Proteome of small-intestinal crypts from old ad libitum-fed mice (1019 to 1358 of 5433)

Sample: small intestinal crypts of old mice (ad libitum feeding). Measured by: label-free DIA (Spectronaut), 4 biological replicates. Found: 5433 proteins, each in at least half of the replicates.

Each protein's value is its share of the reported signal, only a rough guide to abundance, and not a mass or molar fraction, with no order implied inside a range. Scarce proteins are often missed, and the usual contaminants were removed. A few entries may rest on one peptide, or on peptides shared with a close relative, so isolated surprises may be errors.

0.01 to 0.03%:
4-aminobutyrate aminotransferase, mitochondrial (Abat) [P61922]
Broad substrate specificity ATP-binding cassette transporter ABCG2 (Abcg2) [Q7TMS5]
Acyl-CoA dehydrogenase family member 11 (Acad11) [Q80XL6]
Apoptotic chromatin condensation inducer in the nucleus (Acin1) [Q9JIX8]
ATP-citrate synthase (Acly) [Q91V92]
Cytoplasmic aconitate hydratase (Aco1) [P28271]
Acyl-coenzyme A thioesterase 1 (Acot1) [O55137]
Acetyl-coenzyme A synthetase 2-like, mitochondrial (Acss1) [Q99NB1]
Actin-like protein 6A (Actl6a) [Q9Z2N8]
Alpha-actinin-1 (Actn1) [Q7TPR4]
Beta-centractin (Actr1b) [Q8R5C5]
Aminoacylase-1 (Acy1) [Q99JW2]
Adenylosuccinate synthetase isozyme 2 (Adss2) [P46664]
Aflatoxin B1 aldehyde reductase member 2 (Akr7a2) [Q8CG76]
Aldehyde dehydrogenase family 16 member A1 (Aldh16a1) [Q571I9]
Methylmalonate-semialdehyde/malonate-semialdehyde dehydrogenase [acylating], mitochondrial (Aldh6a1) [Q9EQ20]
Dolichyl-phosphate beta-glucosyltransferase (Alg5) [Q9DB25]
Angiogenin-4 (Ang4) [Q3TMQ6]
Acidic leucine-rich nuclear phosphoprotein 32 family member B (Anp32b) [Q9EST5]
AP-1 complex subunit mu-2 (Ap1m2) [Q9WVP1]
AP-2 complex subunit alpha-1 (Ap2a1) [P17426]
DNA repair nuclease/redox regulator APEX1 (Apex1) [P28352]
Adipocyte plasma membrane-associated protein (Apmap) [Q9D7N9]
Apolipoprotein A-I (Apoa1) [Q00623]
ADP-ribosylation factor 6 (Arf6) [P62331]
Actin-related protein 2/3 complex subunit 5 (Arpc5) [Q9CPW4]
Arpin (Arpin) [Q9D0A3]
Acid ceramidase (Asah1) [Q9WV54]
Neutral ceramidase (Asah2) [Q9JHE3]
Asparagine synthetase [glutamine-hydrolyzing] (Asns) [Q61024]
Atlastin-2 (Atl2) [Q6PA06]
Endoplasmic reticulum transmembrane helix translocase (Atp13a1) [Q9EPE9]
ATP synthase F(1) complex subunit epsilon, mitochondrial (Atp5f1e) [P56382]
ATP synthase F(0) complex subunit j, mitochondrial (Atp5mj) [P56379]
V-type proton ATPase subunit d 1 (Atp6v0d1) [P51863]
V-type proton ATPase subunit B, brain isoform (Atp6v1b2) [P62814]
Beta-1,4 N-acetylgalactosaminyltransferase 1 (B4galnt1) [Q09200]
BAR/IMD domain-containing adapter protein 2-like 1 (Baiap2l1) [Q9DBJ3]
Cholinesterase (Bche) [Q03311]
Bcl-2-associated transcription factor 1 (Bclaf1) [Q8K019]
Serine hydrolase BPHL (Bphl) [Q8R164]
Mitotic checkpoint protein BUB3 (Bub3) [Q9WVA3]
Calcyclin-binding protein (Cacybp) [Q9CXW3]
Caspase-1 (Casp1) [P29452]
Caspase-6 (Casp6) [O08738]
Chromobox protein homolog 1 (Cbx1) [P83917]
Cell division cycle and apoptosis regulator protein 1 (Ccar1) [Q8CH18]
CD2-associated protein (Cd2ap) [Q9JLQ0]
Cytidine deaminase (Cda) [P56389]
Cell division cycle 5-like protein (Cdc5l) [Q6A068]
Cadherin-related family member 5 (Cdhr5) [Q8VHF2]
Protein CDV3 (Cdv3) [Q4VAA2]
Homeobox protein CDX-2 (Cdx2) [P43241]
Cingulin (Cgn) [P59242]
Chromogranin-A (Chga) [P26339]
Charged multivesicular body protein 4b (Chmp4b) [Q9D8B3]
Citron Rho-interacting kinase (Cit) [P49025]
Chloride intracellular channel protein 1 (Clic1) [Q9Z1Q5]
Chloride intracellular channel protein 5 (Clic5) [Q8BXK9]
Putative lipid scramblase CLPTM1 (Clptm1) [Q8VBZ3]
Citramalyl-CoA lyase, mitochondrial (Clybl) [Q8R4N0]
N-acylneuraminate cytidylyltransferase (Cmas) [Q99KK2]
COX assembly mitochondrial protein homolog (Cmc1) [Q9CPZ8]
Calponin-3 (Cnn3) [Q9DAW9]
Metal transporter CNNM4 (Cnnm4) [Q69ZF7]
Coatomer subunit beta (Copb1) [Q9JIF7]
Atypical kinase COQ8A, mitochondrial (Coq8a) [Q60936]
Cytochrome c oxidase subunit 6A1, mitochondrial (Cox6a1) [P43024]
Oxygen-dependent coproporphyrinogen-III oxidase, mitochondrial (Cpox) [P36552]
Cleavage and polyadenylation specificity factor subunit 6 (Cpsf6) [Q6NVF9]
Cleavage and polyadenylation specificity factor subunit 7 (Cpsf7) [Q8BTV2]
Carnitine O-palmitoyltransferase 1, liver isoform (Cpt1a) [P97742]
Protein disulfide isomerase Creld2 (Creld2) [Q9CYA0]
Peroxisomal carnitine O-octanoyltransferase (Crot) [Q9DC50]
Lambda-crystallin homolog (Cryl1) [Q99KP3]
Casein kinase I isoform alpha (Csnk1a1) [Q8BK63]
Cathepsin B (Ctsb) [P10605]
Cathepsin S (Ctss) [O70370]
Src substrate cortactin (Cttn) [Q60598]
Coxsackievirus and adenovirus receptor homolog (Cxadr) [P97792]
Cytochrome P450 2D26 (Cyp2d26) [Q8CIM7]
Leukotriene-B4 omega-hydroxylase 3 (Cyp4f14) [Q9EP75]
Lanosterol 14-alpha demethylase (Cyp51a1) [Q8K0C4]
Dolichyl-diphosphooligosaccharide--protein glycosyltransferase subunit DAD1 (Dad1) [P61804]
Lipoamide acyltransferase component of branched-chain alpha-keto acid dehydrogenase complex, mitochondrial (Dbt) [P53395]
Dynactin subunit 2 (Dctn2) [Q99KJ8]
DNA damage-binding protein 1 (Ddb1) [Q3U1J4]
D-dopachrome decarboxylase (Ddt) [O35215]
ATP-dependent RNA helicase DDX1 (Ddx1) [Q91VR5]
Probable ATP-dependent RNA helicase DDX27 (Ddx27) [Q921N6]
ATP-dependent RNA helicase DDX39A (Ddx39a) [Q8VDW0]
Protein DEK (Dek) [Q7TNV0]
Deoxyribose-phosphate aldolase (Dera) [Q91YP3]
7-dehydrocholesterol reductase (Dhcr7) [O88455]
Dihydrofolate reductase (Dhfr) [P00375]
Dehydrogenase/reductase SDR family member 7 (Dhrs7) [Q9CXR1]
Dehydrogenase/reductase SDR family member 7B (Dhrs7b) [Q99J47]
Dihydrolipoyllysine-residue acetyltransferase component of pyruvate dehydrogenase complex, mitochondrial (Dlat) [Q8BMF4]
DnaJ homolog subfamily B member 11 (Dnajb11) [Q99KV1]
Aspartyl aminopeptidase (Dnpep) [Q9Z2W0]
Dipeptidase 1 (Dpep1) [P31428]
Dolichol-phosphate mannosyltransferase subunit 1 (Dpm1) [O70152]
Dihydropyrimidine dehydrogenase [NADP(+)] (Dpyd) [Q8CHR6]
Desmocollin-2 (Dsc2) [P55292]
Cytoplasmic dynein 1 heavy chain 1 (Dync1h1) [Q9JHU4]
3-beta-hydroxysteroid-Delta(8),Delta(7)-isomerase (Ebp) [P70245]
Enoyl-CoA delta isomerase 2 (Eci2) [Q9WUR2]
Eukaryotic translation elongation factor 1 epsilon-1 (Eef1e1) [Q9D1M4]
Eukaryotic translation initiation factor 2A (Eif2a) [Q8BJW6]
Eukaryotic translation initiation factor 2 subunit 3, X-linked (Eif2s3x) [Q9Z0N1]
Eukaryotic translation initiation factor 3 subunit A (Eif3a) [P23116]
Eukaryotic translation initiation factor 3 subunit D (Eif3d) [O70194]
Eukaryotic translation initiation factor 3 subunit E (Eif3e) [P60229]
Eukaryotic translation initiation factor 3 subunit G (Eif3g) [Q9Z1D1]
Eukaryotic translation initiation factor 3 subunit H (Eif3h) [Q91WK2]
Eukaryotic translation initiation factor 3 subunit I (Eif3i) [Q9QZD9]
Eukaryotic translation initiation factor 3 subunit J-A (Eif3j1) [Q3UGC7]
Eukaryotic translation initiation factor 4B (Eif4b) [Q8BGD9]
Eukaryotic translation initiation factor 5 (Eif5) [P59325]
Elongin-B (Elob) [P62869]
Bis(5'-adenosyl)-triphosphatase enpp4 (Enpp4) [Q8BTJ4]
Enhancer of rudimentary homolog (Erh) [P84089]
Junctional adhesion molecule A (F11r) [O88792]
Oxaloacetate tautomerase FAHD1, mitochondrial (Fahd1) [Q8R0F8]
Protein FAM3C (Fam3c) [Q91VU0]
Phenylalanine--tRNA ligase beta subunit (Farsb) [Q9WUA2]
Fatty acid synthase (Fasn) [P19096]
Ferritin heavy chain (Fth1) [P09528]
FYVE and coiled-coil domain-containing protein 1 (Fyco1) [Q8VDC1]
Glucose-6-phosphate 1-dehydrogenase X (G6pdx) [Q00612]
Large ribosomal subunit protein mL64 (Gadd45gip1) [Q9CR59]
UDP-glucose 4-epimerase (Gale) [Q8R059]
Trifunctional purine biosynthetic protein adenosine-3 (Gart) [Q64737]
Pro-glucagon (Gcg) [P55095]
GDP-L-fucose synthase (Gfus) [P23591]
Gastric inhibitory polypeptide (Gip) [P48756]
Glyoxalase domain-containing protein 5 (Glod5) [Q9D8I3]
Alanine aminotransferase 1 (Gpt) [Q8QZR5]
Glyoxylate reductase/hydroxypyruvate reductase (Grhpr) [Q91Z53]
Eukaryotic peptide chain release factor GTP-binding subunit ERF3A (Gspt1) [Q8R050]
General transcription factor 3C polypeptide 4 (Gtf3c4) [Q8BMQ2]
Granzyme A (Gzma) [P11032]
H-2 class II histocompatibility antigen, A-B alpha chain (H2-Aa) [P14434]
H-2 class I histocompatibility antigen, D-B alpha chain (H2-D1) [P01899]
H-2 class I histocompatibility antigen, D-37 alpha chain (H2-T23) [P06339]
H-2 class I histocompatibility antigen, TLA(B) alpha chain (H2-T3) [P14432]
Histone H3.2 (H3c2) [P84228]
2-Hydroxyacid oxidase 2 (Hao2) [Q9NYQ2]
Histidine--tRNA ligase, cytoplasmic (Hars1) [Q61035]
Host cell factor 1 (Hcfc1) [Q61191]
Beta-hexosaminidase subunit beta (Hexb) [P20060]
3-hydroxyisobutyrate dehydrogenase, mitochondrial (Hibadh) [Q99L13]
High mobility group nucleosome-binding domain-containing protein 5 (Hmgn5) [Q9JL35]
Heme oxygenase 2 (Hmox2) [O70252]
Heterogeneous nuclear ribonucleoprotein U-like protein 1 (Hnrnpul1) [Q8VDM6]
Heterochromatin protein 1-binding protein 3 (Hp1bp3) [Q3TEA8]
Isoleucine--tRNA ligase, cytoplasmic (Iars1) [Q8BU30]
Interleukin-19 (Il19) [Q8CJ70]
Interleukin enhancer-binding factor 2 (Ilf2) [Q9CXY6]
Inosine-5'-monophosphate dehydrogenase 2 (Impdh2) [P24547]
Ras GTPase-activating-like protein IQGAP1 (Iqgap1) [Q9JKF1]
Ras GTPase-activating-like protein IQGAP2 (Iqgap2) [Q3UQ44]
Isochorismatase domain-containing protein 1 (Isoc1) [Q91V64]
IST1 homolog (Ist1) [Q9CX00]
Inositol-3-phosphate synthase 1 (Isyna1) [Q9JHU9]
Integrin alpha-3 (Itga3) [Q62470]
KH domain-containing, RNA-binding, signal transduction-associated protein 1 (Khdrbs1) [Q60749]
GTPase KRas (Kras) [P32883]
Lysosome-associated membrane glycoprotein 1 (Lamp1) [P11438]
La-related protein 1 (Larp1) [Q6ZQ58]
Leucine--tRNA ligase, cytoplasmic (Lars1) [Q8BMJ2]
Lysocardiolipin acyltransferase 1 (Lclat1) [Q3UN02]
Galectin-3 (Lgals3) [P16110]
Protein lin-7 homolog C (Lin7c) [O88952]
U6 snRNA-associated Sm-like protein LSm2 (Lsm2) [O35900]
U6 snRNA-associated Sm-like protein LSm3 (Lsm3) [P62311]
Putative RNA-binding protein Luc7-like 2 (Luc7l2) [Q7TNC4]
Lymphocyte antigen 6E (Ly6e) [Q64253]
Dolichyl-diphosphooligosaccharide--protein glycosyltransferase subunit MAGT1 (Magt1) [Q9CQY5]
Microtubule-associated protein RP/EB family member 1 (Mapre1) [Q61166]
S-adenosylmethionine synthase isoform type-2 (Mat2a) [Q3THS6]
Matrin-3 (Matr3) [Q8K310]
Methylcrotonoyl-CoA carboxylase subunit alpha, mitochondrial (Mccc1) [Q99MR8]
Methylcrotonoyl-CoA carboxylase beta chain, mitochondrial (Mccc2) [Q3ULD5]
DNA replication licensing factor MCM2 (Mcm2) [P97310]
DNA replication licensing factor MCM6 (Mcm6) [P97311]
Methionine aminopeptidase 2 (Metap2) [O08663]
Methyltransferase-like 26 (Mettl26) [Q9DCS2]
Glutathione S-transferase 3, mitochondrial (Mgst3) [Q9CPU4]
Neprilysin (Mme) [Q61391]
Mannosyl-oligosaccharide glucosidase (Mogs) [Q80UM7]
Large ribosomal subunit protein uL13m (Mrpl13) [Q9D1P0]
Large ribosomal subunit protein uL14m (Mrpl14) [Q9D1I6]
Large ribosomal subunit protein bL19m (Mrpl19) [Q9D338]
Large ribosomal subunit protein uL24m (Mrpl24) [Q9CQ06]
Large ribosomal subunit protein mL45 (Mrpl45) [Q9D0Q7]
Small ribosomal subunit protein uS15m (Mrps15) [Q9DC71]
Small ribosomal subunit protein mS22 (Mrps22) [Q9CXW2]
Small ribosomal subunit protein mS23 (Mrps23) [Q8VE22]
Small ribosomal subunit protein bS1m (Mrps28) [Q9CY16]
Small ribosomal subunit protein mS33 (Mrps33) [Q9D2R8]
Small ribosomal subunit protein uS5m (Mrps5) [Q99N87]
Metastasis-associated protein MTA2 (Mta2) [Q9R190]
Protein LYRIC (Mtdh) [Q80WJ7]
Monofunctional C1-tetrahydrofolate synthase, mitochondrial (Mthfd1l) [Q3V3R1]
NADH-ubiquinone oxidoreductase chain 5 (Mtnd5) [P03921]
Myb-binding protein 1A (Mybbp1a) [Q7TPV4]
Unconventional myosin-VIIb (Myo7b) [Q99MZ6]
NAD kinase 2, mitochondrial (Nadk2) [Q8C5H8]
Alpha-N-acetylgalactosaminidase (Naga) [Q9QWR8]
Nucleosome assembly protein 1-like 4 (Nap1l4) [Q78ZA7]
Alpha-soluble NSF attachment protein (Napa) [Q9DB05]
Nuclear autoantigenic sperm protein (Nasp) [Q99MD9]
Protein NipSnap homolog 3B (Nipsnap3b) [Q9CQE1]
Nucleolar protein 58 (Nop58) [Q6DFW4]
Vesicle-fusing ATPase (Nsf) [P46460]
NSFL1 cofactor p47 (Nsfl1c) [Q9CZ44]
RNA cytosine C(5)-methyltransferase NSUN2 (Nsun2) [Q1HFZ0]
Nuclear ubiquitous casein and cyclin-dependent kinase substrate 1 (Nucks1) [Q80XU3]
Nuclear pore complex protein Nup133 (Nup133) [Q8R0G9]
Nuclear pore complex protein Nup50 (Nup50) [Q9JIH2]
OCIA domain-containing protein 1 (Ociad1) [Q9CRD0]
Dynamin-like GTPase OPA1, mitochondrial (Opa1) [P58281]
Mitochondrial inner membrane protein OXA1L (Oxa1l) [Q8BGA9]
Poly(ADP-ribose) glycohydrolase (Parg) [O88622]
PAX3- and PAX7-binding protein 1 (Paxbp1) [P58501]
Phenazine biosynthesis-like domain-containing protein 1 (Pbld1) [Q9DCG6]
Phosphoenolpyruvate carboxykinase, cytosolic [GTP] (Pck1) [Q9Z2V4]
Phosphoenolpyruvate carboxykinase [GTP], mitochondrial (Pck2) [Q8BH04]
PEST proteolytic signal-containing nuclear protein (Pcnp) [Q6P8I4]
Programmed cell death protein 4 (Pdcd4) [Q61823]
Pyruvate dehydrogenase protein X component, mitochondrial (Pdhx) [Q8BKZ9]
PDZ and LIM domain protein 5 (Pdlim5) [Q8CI51]
Peroxisomal membrane protein PEX14 (Pex14) [Q9R0A0]
6-phosphogluconolactonase (Pgls) [Q9CQ60]
PHD finger-like domain-containing protein 5A (Phf5a) [P83870]
Phosphatidylinositol transfer protein alpha isoform (Pitpna) [P53810]
Presequence protease, mitochondrial (Pitrm1) [Q8K411]
Phospholipase B-like 1 (Plbd1) [Q8VCI0]
Plasminogen receptor (KT) (Plgrkt) [Q9D3P8]
Perilipin-3 (Plin3) [Q9DBG5]
Pyridoxal phosphate homeostasis protein (Plpbp) [Q9Z2Y8]
Mitochondrial-processing peptidase subunit alpha (Pmpca) [Q9DC61]
Polyribonucleotide nucleotidyltransferase 1, mitochondrial (Pnpt1) [Q8K1R3]
Peptidyl-prolyl cis-trans isomerase D (Ppid) [Q9CR16]
Peptidyl-prolyl cis-trans isomerase F, mitochondrial (Ppif) [Q99KR7]
E3 ubiquitin-protein ligase PPP1R11 (Ppp1r11) [Q8K1L5]
Guanine nucleotide-exchange factor SEC12 (Preb) [Q9WUQ2]
cAMP-dependent protein kinase type II-alpha regulatory subunit (Prkar2a) [P12367]
Protein arginine N-methyltransferase 1 (Prmt1) [Q9JIF0]
Peroxiredoxin-like 2A (Prxl2a) [Q9CYH2]
Proteasome subunit beta type-7 (Psmb7) [P70195]
26S proteasome non-ATPase regulatory subunit 1 (Psmd1) [Q3TXS7]
26S proteasome non-ATPase regulatory subunit 14 (Psmd14) [O35593]
Proteasome activator complex subunit 3 (Psme3) [P61290]
Proteasome assembly chaperone 1 (Psmg1) [Q9JK23]
Polypyrimidine tract-binding protein 3 (Ptbp3) [Q8BHD7]
Small ribosomal subunit protein mS39 (Ptcd3) [Q14C51]
Pituitary tumor-transforming gene 1 protein-interacting protein (Pttg1ip) [Q8R143]
Poly(U)-binding-splicing factor PUF60 (Puf60) [Q3UEB3]
Transcriptional regulator protein Pur-beta (Purb) [O35295]
Dihydropteridine reductase (Qdpr) [Q8BVI4]
Ras-related protein Rab-10 (Rab10) [P61027]
UV excision repair protein RAD23 homolog A (Rad23a) [P54726]
UV excision repair protein RAD23 homolog B (Rad23b) [P54728]
Ran GTPase-activating protein 1 (Rangap1) [P46061]
RNA-binding protein 14 (Rbm14) [Q8C2Q3]
RNA-binding protein 39 (Rbm39) [Q8VH51]
Retinol dehydrogenase 11 (Rdh11) [Q9QYF1]
Regenerating islet-derived protein 4 (Reg4) [Q9D8G5]
RNA-binding protein with serine-rich domain 1 (Rnps1) [Q99M28]
Large ribosomal subunit protein eL29 (Rpl29) [P47915]
Ribosomal protein S6 kinase alpha-1 (Rps6ka1) [P18653]
RNA-splicing ligase RtcB homolog (Rtcb) [Q99LF4]
Reticulon-3 (Rtn3) [Q9ES97]
NAD(P)H oxidoreductase RTN4IP1, mitochondrial (Rtn4ip1) [Q924D0]
RuvB-like 2 (Ruvbl2) [Q9WTM5]
Scaffold attachment factor B2 (Safb2) [Q80YR5]
Ribosome maturation protein SBDS (Sbds) [P70122]
Protein transport protein Sec31B (Sec31b) [Q3TZ89]
Splicing factor 3A subunit 1 (Sf3a1) [Q8K4Z5]
Splicing factor 3B subunit 1 (Sf3b1) [Q99NB9]
SH3 domain-binding glutamic acid-rich-like protein 3 (Sh3bgrl3) [Q91VW3]
Solute carrier family 15 member 1 (Slc15a1) [Q9JIP7]
Mitochondrial 2-oxoglutarate/malate carrier protein (Slc25a11) [Q9CR62]
Solute carrier family 26 member 6 (Slc26a6) [Q8CIW6]
Long-chain fatty acid transport protein 2 (Slc27a2) [O35488]
Sodium-dependent neutral amino acid transporter B(0)AT1 (Slc6a19) [Q9D687]
SWI/SNF-related matrix-associated actin-dependent regulator of chromatin subfamily A member 5 (Smarca5) [Q91ZW3]
Structural maintenance of chromosomes protein 1A (Smc1a) [Q9CU62]
Small integral membrane protein 24 (Smim24) [Q0VG18]
U2 small nuclear ribonucleoprotein A' (Snrpa1) [P57784]
SNW domain-containing protein 1 (Snw1) [Q9CSN1]
Sorting nexin-1 (Snx1) [Q9WV80]
Sorting nexin-3 (Snx3) [O70492]
Sorting nexin-5 (Snx5) [Q9D8U8]
Sorting nexin-9 (Snx9) [Q91VH2]
Protein SON (Son) [Q9QX47]
Sorbitol dehydrogenase (Sord) [Q64442]
Kunitz-type protease inhibitor 2 (Spint2) [Q9WU03]
Sepiapterin reductase (Spr) [Q64105]
Signal recognition particle receptor subunit beta (Srprb) [P47758]
Serine/arginine-rich splicing factor 10 (Srsf10) [Q9R0U0]
Serine/arginine-rich splicing factor 5 (Srsf5) [O35326]
Serine/arginine-rich splicing factor 6 (Srsf6) [Q3TWW8]
FACT complex subunit SSRP1 (Ssrp1) [Q08943]
Hsc70-interacting protein (St13) [Q99L47]
Suppressor of tumorigenicity 14 protein homolog (St14) [P56677]
START domain-containing protein 10 (Stard10) [Q9JMD3]
Stomatin-like protein 2, mitochondrial (Stoml2) [Q99JB2]
Dolichyl-diphosphooligosaccharide--protein glycosyltransferase subunit STT3B (Stt3b) [Q3TDQ1]
Syntaxin-7 (Stx7) [O70439]
Protein SGT1 homolog (Sugt1) [Q9CX34]
Sulfite oxidase, mitochondrial (Suox) [Q8R086]
FACT complex subunit SPT16 (Supt16h) [Q920B9]
Surfeit locus protein 1 (Surf1) [P09925]
Serotransferrin (Tf) [Q921I1]
Transferrin receptor protein 1 (Tfrc) [Q62351]
THO complex subunit 1 (Thoc1) [Q8R3N6]
Mitochondrial import inner membrane translocase subunit Tim10 (Timm10) [P62073]
Mitochondrial import inner membrane translocase subunit TIM44 (Timm44) [O35857]
Mitochondrial import inner membrane translocase subunit Tim8 B (Timm8b) [P62077]
Calcium load-activated calcium channel (Tmco1) [Q921L3]
Transmembrane protein 9B (Tmem9b) [Q9JJR8]
Thioredoxin-related transmembrane protein 1 (Tmx1) [Q8VBT0]
Thioredoxin-related transmembrane protein 2 (Tmx2) [Q9D710]
Tumor protein D52 (Tpd52) [Q62393]
Tropomyosin alpha-4 chain (Tpm4) [Q6IRU2]
Nucleoprotein TPR (Tpr) [F6ZDS4]
Tubulin alpha-4A chain (Tuba4a) [P68368]
Thioredoxin, mitochondrial (Txn2) [P97493]
NEDD8-conjugating enzyme Ubc12 (Ube2m) [P61082]
E3 UFM1-protein ligase 1 (Ufl1) [Q8CCJ3]
Ubiquitin carboxyl-terminal hydrolase 5 (Usp5) [P56399]
U3 small nucleolar RNA-associated protein 14 homolog A (Utp14a) [Q640M1]
Vacuolar protein sorting-associated protein 26A (Vps26a) [P40336]
Vacuolar protein sorting-associated protein VTA1 homolog (Vta1) [Q9CR26]
Xanthine dehydrogenase/oxidase (Xdh) [Q00519]
Tyrosine--tRNA ligase, cytoplasmic (Yars1) [Q91WQ3]
DBF4-type zinc finger-containing protein 2 homolog (Zdbf2) [Q5SS00]